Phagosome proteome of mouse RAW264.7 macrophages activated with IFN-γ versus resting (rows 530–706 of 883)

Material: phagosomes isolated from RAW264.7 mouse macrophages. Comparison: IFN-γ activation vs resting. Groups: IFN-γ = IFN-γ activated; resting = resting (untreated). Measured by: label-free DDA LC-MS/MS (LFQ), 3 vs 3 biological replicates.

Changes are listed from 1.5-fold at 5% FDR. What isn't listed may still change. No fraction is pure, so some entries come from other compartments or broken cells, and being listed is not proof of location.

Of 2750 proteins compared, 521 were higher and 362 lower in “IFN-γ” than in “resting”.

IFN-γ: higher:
symbol,protein name,fold,replicates agreeing
Ahcy,Adenosylhomocysteinase,2.9x,3/3
Lonp1,"Lon protease homolog, mitochondrial",2.9x,3/3
Slc3a2,Amino acid transporter heavy chain SLC3A2,2.9x,3/3
Lgals8,Galectin-8,2.9x,3/3
Nap1l1,Nucleosome assembly protein 1-like 1,2.9x,3/3
Vps45,Vacuolar protein sorting-associated protein 45,2.9x,3/3
Il2rg,Cytokine receptor common subunit gamma,2.9x,3/3
Stx6,Syntaxin-6,2.9x,3/3
Tapbp,Tapasin,2.8x,3/3
Dhfr,Dihydrofolate reductase,2.8x,3/3
Etf1,Eukaryotic peptide chain release factor subunit 1,2.8x,3/3
Ano6,Anoctamin-6,2.8x,3/3
Gna13,Guanine nucleotide-binding protein subunit alpha-13,2.8x,3/3
Pdia6,Protein disulfide-isomerase A6,2.8x,3/3
Hsph1,Heat shock protein 105 kDa,2.8x,3/3
Puf60,Poly(U)-binding-splicing factor PUF60,2.8x,3/3
Efhd2,EF-hand domain-containing protein D2,2.8x,3/3
Sec61a1/Sec61a2,Protein transport protein Sec61 subunit alpha isoform 1,2.7x,3/3
Chmp5,Charged multivesicular body protein 5,2.7x,3/3
Rab22a,Ras-related protein Rab-22A,2.7x,3/3
G6pdx,Glucose-6-phosphate 1-dehydrogenase X,2.7x,3/3
Pgam1,Phosphoglycerate mutase 1,2.7x,3/3
Dnajc8,DnaJ homolog subfamily C member 8,2.7x,3/3
Plscr1,Phospholipid scramblase 1,2.7x,3/3
Hck,Tyrosine-protein kinase HCK,2.7x,3/3
Pfn1,Profilin-1,2.7x,3/3
Psma6,Proteasome subunit alpha type-6,2.6x,3/3
Nampt,Nicotinamide phosphoribosyltransferase,2.6x,3/3
Dera,Deoxyribose-phosphate aldolase,2.6x,3/3
Psmb10,Proteasome subunit beta type-10,2.6x,3/3
Morc3,MORC family CW-type zinc finger protein 3,2.6x,3/3
Chmp1a,Charged multivesicular body protein 1a,2.6x,3/3
Dctn2,Dynactin subunit 2,2.6x,2/2
Ap1g1,AP-1 complex subunit gamma-1,2.6x,3/3
Ehd4,EH domain-containing protein 4,2.6x,3/3
Vps35,Vacuolar protein sorting-associated protein 35,2.6x,3/3
Dnase1l3,Deoxyribonuclease gamma,2.5x,3/3
Hgs,Hepatocyte growth factor-regulated tyrosine kinase substrate,2.5x,3/3
Itga5,Integrin alpha-5,2.5x,3/3
Ppp2r1a,Serine/threonine-protein phosphatase 2A 65 kDa regulatory subunit A alpha isoform,2.5x,3/3
Ldlr,Low-density lipoprotein receptor,2.5x,3/3
Tpi1,Triosephosphate isomerase,2.5x,3/3
Mlkl,Mixed lineage kinase domain-like protein,2.5x,3/3
Psap,Prosaposin,2.5x,3/3
Clic1,Chloride intracellular channel protein 1,2.5x,3/3
Tpd52l2,Tumor protein D54,2.5x,3/3
Stx4,Syntaxin-4,2.5x,3/3
Sub1,Activated RNA polymerase II transcriptional coactivator p15,2.5x,3/3
Cebpb,CCAAT/enhancer-binding protein beta,2.5x,3/3
Trafd1,TRAF-type zinc finger domain-containing protein 1,2.5x,3/3
Rps9,Small ribosomal subunit protein uS4,2.4x,3/3
Aars1,"Alanine--tRNA ligase, cytoplasmic",2.4x,3/3
Cd72,B-cell differentiation antigen CD72,2.4x,3/3
Capns1,Calpain small subunit 1,2.4x,3/3
Wars1,"Tryptophan--tRNA ligase, cytoplasmic",2.4x,3/3
Adam17,Disintegrin and metalloproteinase domain-containing protein 17,2.4x,3/3
Rftn1,Raftlin,2.4x,3/3
Rhog,Rho-related GTP-binding protein RhoG,2.4x,3/3
Mvp,Major vault protein,2.4x,3/3
Ppp2r2a,Serine/threonine-protein phosphatase 2A 55 kDa regulatory subunit B alpha isoform,2.4x,3/3
Capzb,F-actin-capping protein subunit beta,2.4x,3/3
Map1lc3b/Map1lc3a,Microtubule-associated protein 1 light chain 3 beta,2.4x,3/3
Snrpb/Snrpn,Small nuclear ribonucleoprotein-associated protein B,2.4x,3/3
Lgals9,Galectin-9,2.4x,3/3
Slc2a1,"Solute carrier family 2, facilitated glucose transporter member 1",2.4x,3/3
Fyn,Tyrosine-protein kinase Fyn,2.4x,3/3
Rab4b,Ras-related protein Rab-4B,2.4x,3/3
Hsd17b11,Estradiol 17-beta-dehydrogenase 11,2.4x,3/3
Unc45a,Protein unc-45 homolog A,2.3x,3/3
Gnb1,Guanine nucleotide-binding protein G(I)/G(S)/G(T) subunit beta-1,2.3x,3/3
Aco2,"Aconitate hydratase, mitochondrial",2.3x,3/3
Rab31,Ras-related protein Rab-31,2.3x,3/3
Cmtm6,CKLF-like MARVEL transmembrane domain-containing protein 6,2.3x,3/3
Rap1b,Ras-related protein Rap-1b,2.3x,3/3
Rap2b,Ras-related protein Rap-2b,2.3x,3/3
Cyrib,CYFIP-related Rac1 interactor B,2.3x,3/3
Snx3,Sorting nexin-3,2.3x,3/3
Psma4,Proteasome subunit alpha type-4,2.3x,3/3
Caprin1,Caprin-1,2.3x,3/3
Atp6v0a1,V-type proton ATPase 116 kDa subunit a 1,2.3x,3/3
Capza2,F-actin-capping protein subunit alpha-2,2.3x,3/3
Eif1a/Eif1ax,Eukaryotic translation initiation factor 1A,2.3x,3/3
Snx12,Sorting nexin-12,2.3x,3/3
Dhrs1,Dehydrogenase/reductase SDR family member 1,2.3x,3/3
Rack1,Small ribosomal subunit protein RACK1,2.3x,3/3
Cdk2,Cyclin-dependent kinase 2,2.3x,3/3
Hexa,Beta-hexosaminidase subunit alpha,2.2x,3/3
Rab5a,Ras-related protein Rab-5A,2.2x,3/3

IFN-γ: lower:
symbol,description,fold,replicates agreeing
Vapb,Vesicle-associated membrane protein-associated protein B,2.2x,3/3
Polr2c,DNA-directed RNA polymerase II subunit RPB3,2.2x,3/3
Syne3,Nesprin-3,2.2x,3/3
Aurka,Aurora kinase A,2.2x,3/3
Phf8,Histone lysine demethylase PHF8,2.2x,3/3
Ckap4,Cytoskeleton-associated protein 4,2.2x,3/3
Pgam5,"Serine/threonine-protein phosphatase PGAM5, mitochondrial",2.2x,3/3
Hdgf,Hepatoma-derived growth factor,2.2x,3/3
Atp5f1d,"ATP synthase F(1) complex subunit delta, mitochondrial",2.2x,3/3
Ppp1r12a,Protein phosphatase 1 regulatory subunit 12A,2.2x,3/3
Tsfm,"Elongation factor Ts, mitochondrial",2.2x,3/3
Serbp1,SERPINE1 mRNA-binding protein 1,2.2x,3/3
Rpl15,Large ribosomal subunit protein eL15,2.2x,3/3
Spast,Spastin,2.2x,3/3
Arhgef7,Rho guanine nucleotide exchange factor 7,2.2x,3/3
Ppp1r12c,Protein phosphatase 1 regulatory subunit 12C,2.2x,3/3
Them6,Protein THEM6,2.2x,3/3
Rpia,Ribose-5-phosphate isomerase,2.2x,3/3
Arhgef10l,Rho guanine nucleotide exchange factor 10-like protein,2.2x,3/3
Cyc1,"Cytochrome c1, heme protein, mitochondrial",2.2x,3/3
Dhx36,ATP-dependent DNA/RNA helicase DHX36,2.2x,3/3
Rbm3,RNA-binding protein 3,2.2x,3/3
Nup210,Nuclear pore membrane glycoprotein 210,2.1x,3/3
Pold3,DNA polymerase delta subunit 3,2.1x,3/3
Mbp,Myelin basic protein,2.1x,3/3
Lsm14b,Protein LSM14 homolog B,2.1x,3/3
Snw1,SNW domain-containing protein 1,2.1x,3/3
Lamtor1,Ragulator complex protein LAMTOR1,2.1x,3/3
Gigyf2,GRB10-interacting GYF protein 2,2.1x,3/3
Cux1,Homeobox protein cut-like 1,2.1x,3/3
Otud4,OTU domain-containing protein 4,2.1x,3/3
Mink1,Misshapen-like kinase 1,2.1x,3/3
Dnajb6,DnaJ homolog subfamily B member 6,2.1x,3/3
Parp1,Poly [ADP-ribose] polymerase 1,2x,3/3
Lamtor4,Ragulator complex protein LAMTOR4,2x,3/3
Tomm22,Mitochondrial import receptor subunit TOM22 homolog,2x,3/3
Nosip,Nitric oxide synthase-interacting protein,2x,3/3
Heatr5b,HEAT repeat-containing protein 5B,2x,3/3
U2af2,Splicing factor U2AF 65 kDa subunit,2x,3/3
Raet1a/Raet1d/Raet1e/…,Retinoic acid early-inducible protein 1-alpha,2x,3/3
Clec4a,C-type lectin domain family 4 member A,2x,3/3
Clcc1,Chloride channel CLIC-like protein 1,2x,3/3
Cdt1,DNA replication factor Cdt1,2x,3/3
Cdc42bpb,Serine/threonine-protein kinase MRCK beta,2x,3/3
Ergic1,Endoplasmic reticulum-Golgi intermediate compartment protein 1,2x,3/3
Map2k7,Dual specificity mitogen-activated protein kinase kinase 7,2x,3/3
Mavs,Mitochondrial antiviral-signaling protein,2x,3/3
Sugp1,SURP and G-patch domain-containing protein 1,2x,3/3
Slc39a7,Zinc transporter SLC39A7,2x,3/3
Arhgap45,Rho GTPase-activating protein 45,2x,3/3
Elmo1,Engulfment and cell motility protein 1,2x,3/3
Atp2a2,Sarcoplasmic/endoplasmic reticulum calcium ATPase 2,2x,3/3
Lyz1,Lysozyme C-1,2x,3/3
Nde1,Nuclear distribution protein nudE homolog 1,2x,3/3
Exosc3,Exosome complex component RRP40,2x,3/3
Ap3b1,AP-3 complex subunit beta-1,2x,3/3
Atp5pf,"ATP synthase peripheral stalk subunit F6, mitochondrial",2x,3/3
Plod3,Multifunctional procollagen lysine hydroxylase and glycosyltransferase LH3,2x,3/3
Rock2,Rho-associated protein kinase 2,2x,3/3
Racgap1,Rac GTPase-activating protein 1,2x,3/3
Kif1c/Kif1a,Kinesin-like protein KIF1C,1.9x,3/3
Cpsf6,Cleavage and polyadenylation specificity factor subunit 6,1.9x,3/3
Coro1a,Coronin-1A,1.9x,3/3
Smc1a,Structural maintenance of chromosomes protein 1A,1.9x,3/3
Cetn3,Centrin-3,1.9x,3/3
Rbm7,RNA-binding protein 7,1.9x,3/3
Ndufa4,Cytochrome c oxidase subunit NDUFA4,1.9x,3/3
Nup214,Nuclear pore complex protein Nup214,1.9x,3/3
Pin1,Peptidyl-prolyl cis-trans isomerase NIMA-interacting 1,1.9x,3/3
Hnrnpa0,Heterogeneous nuclear ribonucleoprotein A0,1.9x,3/3
Arcn1,Coatomer subunit delta,1.9x,3/3
Smc4,Structural maintenance of chromosomes protein 4,1.9x,3/3
Fam168b,Myelin-associated neurite-outgrowth inhibitor,1.9x,3/3
Eif4enif1,Eukaryotic translation initiation factor 4E transporter,1.9x,3/3
Acat2,"Acetyl-CoA acetyltransferase, cytosolic",1.9x,3/3
Tpx2,Targeting protein for Xklp2,1.9x,3/3
Eif4h,Eukaryotic translation initiation factor 4H,1.9x,3/3
Nme7,Nucleoside diphosphate kinase homolog 7,1.9x,3/3
Rfc1,Replication factor C subunit 1,1.9x,3/3
Lin7c,Protein lin-7 homolog C,1.9x,3/3
Gmip,GEM-interacting protein,1.9x,3/3
Pigk,GPI-anchor transamidase,1.9x,3/3
Aimp1,Aminoacyl tRNA synthase complex-interacting multifunctional protein 1,1.9x,3/3
Arfgap2,ADP-ribosylation factor GTPase-activating protein 2,1.9x,3/3
Gtf2b,Transcription initiation factor IIB,1.9x,3/3
Mettl3,N(6)-adenosine-methyltransferase catalytic subunit METTL3,1.9x,3/3
Lmna,Prelamin-A/C,1.9x,3/3
Tab2,TGF-beta-activated kinase 1 and MAP3K7-binding protein 2,1.9x,3/3
Nuf2,Kinetochore protein Nuf2,1.9x,3/3